== Proteins co-immunoprecipitated with PUM2 from RNase-treated human TCam-2 germ cell lysates ==

TCam-2 is a human seminoma-derived cell line that serves as a model of male germ cells. PUM2 is a close paralogue of PUM1. It binds the same UGUAHAUA motif in mRNA 3′ untranslated regions and directs target mRNAs towards repression or activation through protein cofactors. Anti-PUM2 immunoprecipitates were compared with non-immune goat IgG precipitates, after RNase A digestion meant to remove RNA-bridged associations.

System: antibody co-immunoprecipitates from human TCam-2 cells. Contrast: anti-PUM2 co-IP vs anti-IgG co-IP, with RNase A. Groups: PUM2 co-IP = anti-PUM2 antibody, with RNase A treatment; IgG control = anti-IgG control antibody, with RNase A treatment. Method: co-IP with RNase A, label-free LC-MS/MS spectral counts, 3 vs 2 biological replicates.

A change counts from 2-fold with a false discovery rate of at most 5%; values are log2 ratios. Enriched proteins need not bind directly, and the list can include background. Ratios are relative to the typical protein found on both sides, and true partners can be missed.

Of 381 proteins tested, 24 were enriched.

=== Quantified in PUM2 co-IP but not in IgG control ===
gene,protein_id,protein,replicates_detected
HNRNPM,P52272,Heterogeneous nuclear ribonucleoprotein M,3/3
HNRNPA1,P09651,Heterogeneous nuclear ribonucleoprotein A1,3/3
HNRNPA2B1,P22626,Heterogeneous nuclear ribonucleoproteins A2/B1,3/3
L1TD1,Q5T7N2,LINE-1 type transposase domain-containing protein 1,3/3
FXR1,P51114,RNA-binding protein FXR1,3/3
L1RE1,Q9UN81,LINE-1 retrotransposable element ORF1 protein,3/3
RPL18A,Q02543,Large ribosomal subunit protein eL20,3/3
RPLP2,P05387,Large ribosomal subunit protein P2,3/3
PUM2,Q8TB72,Pumilio homolog 2,3/3
RPS14,P62263,Small ribosomal subunit protein uS11,3/3
HNRNPF,P52597,Heterogeneous nuclear ribonucleoprotein F,3/3
HSPA8,P11142,Heat shock cognate 71 kDa protein,3/3
PABPC1,P11940,Polyadenylate-binding protein 1,3/3
RPLP0,P05388,Large ribosomal subunit protein uL10,3/3
RPL26,P61254,Large ribosomal subunit protein uL24,3/3
HNRNPH1/HNRNPH2,P31943,Heterogeneous nuclear ribonucleoprotein H,3/3
RPL12,P30050,Large ribosomal subunit protein uL11,3/3
RPL29,P47914,Large ribosomal subunit protein eL29,3/3
H2AC4/H2AC11/H2AX/…,P04908,Histone H2A type 1-B/E,3/3
FMR1,Q06787,Fragile X messenger ribonucleoprotein 1,3/3
STAU1,O95793,Double-stranded RNA-binding protein Staufen homolog 1,3/3
ILF2,Q12905,Interleukin enhancer-binding factor 2,3/3
SFPQ,P23246,"Splicing factor, proline- and glutamine-rich",3/3
MATR3,P43243,Matrin-3,3/3

Besides PUM2 itself, the enriched proteins include several heterogeneous nuclear ribonucleoproteins (HNRNPM, HNRNPA1, HNRNPA2B1, HNRNPF) and FXR1. L1TD1 and the LINE-1 ORF1 protein also appear; L1TD1 is characteristic of pluripotent and germ cell tumour cells. Ribosomal proteins are frequent bead background, so they may not be true PUM2 partners.